Vesicle-associated membrane protein 3 (Vamp3) in Mus musculus (entries 1 to 158 of 316)

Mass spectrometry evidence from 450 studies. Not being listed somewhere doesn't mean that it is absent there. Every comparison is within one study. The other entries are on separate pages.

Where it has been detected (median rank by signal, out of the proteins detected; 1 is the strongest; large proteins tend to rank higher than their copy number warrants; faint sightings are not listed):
liver-recruited macrophages  #110 of 4600 (1 study)
glomerular endothelial cells  #150 of 4000 (1 study)
peritoneal macrophages  #240 of 6800 (1 study)
circle of Willis  #210 of 4000 (1 study)
mast cells  #310 of 6600 (1 study)
spinal cord stem cell cultures  #380 of 7700 (1 study)
brain endothelial cells  #270 of 3700 (6 studies, 140 to 1600)
round spermatids  #350 of 6100 (2 studies, 180 to 520)
cultured microglia  #380 of 7000 (1 study)
gonadal white adipocytes  #460 of 7600 (1 study)
nucleus pulposus  #370 of 4300 (1 study)
intestine  #530 of 7800 (2 studies, 390 to 670)
splenic red pulp macrophages  #510 of 6400 (1 study)
hematopoietic progenitor cells  #520 of 6600 (1 study)
calvarial osteoblasts  #470 of 4800 (1 study)
small intestine epithelium  #440 of 4200 (2 studies, 440 to 450)
gastrocnemius muscle  #500 of 4100 (3 studies, 470 to 1900)
podocytes  #470 of 3500 (1 study)
liver endothelial cells  #520 of 4100 (1 study)
fetal liver HSPCs  #510 of 3800 (1 study)
intestinal epithelial cells  #740 of 7300 (1 study)
3T3-L1 adipocytes  #470 of 3000 (1 study)
immortalized macrophages  #390 of 1900 (1 study)
adipose tissue  #760 of 6500 (1 study)
oocytes  #500 of 2800 (4 studies, 360 to 960)
GT1-7 cells  #590 of 3700 (1 study)
cortical GFP-negative cells  #550 of 3200 (1 study)
prostate  #560 of 3100 (2 studies, 530 to 590)
Paneth cells (Mus musculus with Salmonella enterica)  #680 of 4600 (1 study)
Paneth cells  #690 of 4600 (1 study)
spermatocytes  #850 of 7000 (1 study)
Hoxb8-derived macrophages  #800 of 5100 (2 studies, 470 to 1100)
Hoxb8-derived neutrophils  #710 of 3900 (1 study)
bone marrow-derived dendritic cells  #640 of 3200 (1 study)
microglia  #900 of 6000 (9 studies, middle half 320 to 1100)
peritoneal mast cells  #800 of 4700 (1 study)
mesangial cells  #690 of 3500 (1 study)
sperm  #780 of 4200 (3 studies, 460 to 900)
pancreatic cancer cells  #1000 of 7100 (1 study)
RIL-175 cells  #540 of 1900 (1 study)
bone marrow-derived macrophages (Mus musculus with Mycobacterium avium)  #580 of 2100 (1 study)
C2C12 myotubes  #750 of 3600 (3 studies, 190 to 800)
skeletal muscle endothelial cells  #360 of 810 (1 study)
cortical cultures  #660 of 2700 (2 studies, 580 to 740)
subcutaneous adipose tissue  #1000 of 6200 (2 studies, 960 to 1100)
visceral adipose tissue  #1000 of 6300 (2 studies, 1000 to 1100)
cortical cultures (Mus musculus with Human alphaherpesvirus 1)  #860 of 4100 (1 study)
renal proximal tubule cells  #610 of 2000 (1 study)
testis  #1000 of 5500 (8 studies, middle half 600 to 2100)
lung endothelial cells  #430 of 900 (1 study)
heart endothelial cells  #410 of 820 (1 study)
spinal cord macrophages  #1300 of 8400 (1 study)
pulmonary artery smooth muscle cells  #690 of 2200 (1 study)
lung  #1200 of 5700 (17 studies, middle half 780 to 2100)
morula  #1000 of 4300 (2 studies, 410 to 1600)
superior mesenteric artery  #780 of 2400 (1 study)
peritoneal exudate cells  #1100 of 4700 (1 study)
Hoxb8 progenitor cells  #1100 of 4800 (1 study)
cerebral cortex  #1100 of 4500 (5 studies, 250 to 2600)
bone marrow-derived macrophages  #960 of 3500 (11 studies, middle half 680 to 1300)
glomerulus  #1000 of 4200 (5 studies, 480 to 2000)
late 2-cell embryo  #1200 of 5200 (2 studies, 970 to 1400)
full-grown oocytes  #940 of 3400 (1 study)
heart infarct border zone  #880 of 2900 (1 study)
osteoclasts  #980 of 3400 (1 study)
back skin  #1000 of 3600 (1 study)
corpus callosum  #1200 of 5100 (2 studies, 400 to 2100)
pericytes  #1200 of 5000 (1 study)
late 1-cell embryo  #1300 of 5200 (2 studies, 1100 to 1400)
dorsal root ganglion macrophages  #770 of 1900 (1 study)
aorta  #1200 of 4200 (2 studies, 790 to 1600)
soleus muscle  #1200 of 3900 (2 studies, 580 to 1700)
MutuDC cells  #1500 of 6400 (1 study)
colon absorptive progenitor cells  #760 of 1600 (1 study)
intestinal organoids  #1300 of 4600 (3 studies, 1100 to 1800)
colon enterocytes  #730 of 1500 (1 study)
jejunum  #1400 of 5400 (3 studies, 1200 to 2100)
tenocytes  #1500 of 6200 (1 study)
small cell lung cancer cells  #1500 of 5700 (1 study)
pancreas  #1600 of 7000 (3 studies, 1000 to 1800)
embryonic fibroblasts  #1500 of 5900 (24 studies, middle half 1000 to 2200)
colon secretory progenitor cells  #660 of 1100 (1 study)
left ventricle  #1400 of 4800 (5 studies, 910 to 3100)
astrocytes  #1600 of 6200 (1 study)
spermatogonia  #1700 of 7300 (1 study)
Neuro-2a cells  #1700 of 6900 (3 studies, 1000 to 2900)
neural stem cells  #1600 of 6500 (2 studies, 1500 to 1700)
bEnd.3 cells  #1500 of 5300 (2 studies, 1300 to 1600)
pluripotent stem cells  #1700 of 7000 (1 study)
cecal submucosal edema  #920 of 2100 (1 study)
CGR8 cells  #1600 of 6000 (1 study)
lung neutrophils  #1300 of 4000 (2 studies, 470 to 2100)
colon  #1400 of 4800 (7 studies, 980 to 3500)
cortical thymic epithelial cells  #1100 of 2900 (1 study)
brown adipose tissue  #1200 of 3300 (9 studies, middle half 1200 to 1600)
paw skin  #1800 of 6900 (2 studies, 1500 to 2000)
right ventricle  #1500 of 4900 (3 studies, 1300 to 3200)
stomach  #1900 of 7700 (3 studies, 880 to 3600)
colon crypt stem cells  #860 of 1600 (1 study)
MII oocytes  #1600 of 5200 (2 studies, 1500 to 1600)
skeletal muscle fibers  #930 of 1800 (1 study)
granulosa cells  #1200 of 3200 (1 study)
tail tendon  #1100 of 2300 (1 study)
cerebrospinal fluid  #1000 of 2200 (1 study)
heart left ventricle  #1200 of 2900 (4 studies, 1000 to 2700)
posterior presomitic mesoderm  #1900 of 7400 (1 study)
bone marrow neutrophils  #1400 of 4000 (3 studies, 1400 to 2300)
blastocyst  #1500 of 4400 (3 studies, 1300 to 2100)
sciatic nerve  #1900 of 6700 (4 studies, 1300 to 2500)
Hoxb8-FL cells  #1200 of 2600 (1 study)
head  #1800 of 5800 (1 study)
Hepa 1-6 cells  #1800 of 6100 (2 studies, 610 to 3100)
blood progenitor cells  #2100 of 8300 (1 study)
BV-2 cells  #1900 of 6200 (3 studies, 890 to 3700)
brain  #1800 of 6000 (13 studies, middle half 1000 to 4400)
medial prefrontal cortex  #1200 of 2400 (1 study)
spleen  #2100 of 7800 (8 studies, middle half 1700 to 2400)
heart  #1400 of 3400 (24 studies, middle half 790 to 1700)
monocytic MDSCs  #1100 of 1900 (1 study)
kidney  #1500 of 3700 (9 studies, middle half 1400 to 2300)
RAW264.7 cells  #1500 of 3600 (2 studies, 1200 to 1800)
bone marrow  #1900 of 5700 (2 studies, 1700 to 2000)
anterior presomitic mesoderm  #2200 of 7500 (1 study)
somites  #2200 of 7500 (1 study)
lung tumor-derived cells  #1100 of 2000 (1 study)
natural killer cells  #1700 of 4600 (2 studies, 1400 to 2000)
TtT/GF cells  #1100 of 2000 (1 study)
alveolar macrophages  #1600 of 4000 (1 study)
forepaw  #1500 of 3500 (1 study)
B cells  #1800 of 4700 (2 studies, 1300 to 2200)
NCU10K cells  #1600 of 3600 (1 study)
γδT17 cells  #2000 of 6100 (1 study)
LM3 cells  #2000 of 5800 (1 study)
macrophages  #2000 of 5500 (2 studies, 1500 to 2500)
cecum  #1700 of 4200 (1 study)
kidney glomerulus  #2600 of 8800 (1 study)
CD8+ T cells  #2200 of 6700 (9 studies, middle half 1800 to 2300)
tibialis anterior muscle  #1500 of 3000 (1 study)
leukemia stem cells  #2200 of 6100 (2 studies, 1900 to 2400)
dorsal root ganglion  #2600 of 8800 (2 studies, 2300 to 3000)
left atrium  #2000 of 5300 (2 studies, 1400 to 2600)
mammary xenograft tumor (Homo sapiens with Mus musculus)  #2500 of 8100 (1 study)
liver sinusoidal endothelial cells  #2300 of 6500 (1 study)
cardiac endothelial cells  #1300 of 2100 (1 study)
pancreatic islets  #2600 of 8500 (2 studies, 2200 to 3000)
Pfa1 embryonic fibroblasts  #1500 of 2800 (1 study)
MPC3 cells  #1400 of 2500 (1 study)
alveolar type 2 cells  #1800 of 3700 (1 study)
Y1 cells  #1700 of 3400 (1 study)
lung tumor  #2200 of 5500 (1 study)
embryo  #2200 of 5400 (2 studies, 2100 to 2200)
cardiac outflow tract  #2300 of 6200 (1 study)
right atrium  #2200 of 5500 (2 studies, 1700 to 2700)
rectus femoris muscle  #1600 of 2700 (1 study)
proximal colon  #2300 of 5900 (1 study)
small intestine  #2500 of 6900 (1 study)
skeletal muscle  #1900 of 3800 (9 studies, middle half 1400 to 2000)
cytotoxic T cells  #2400 of 6000 (4 studies, 2200 to 4500)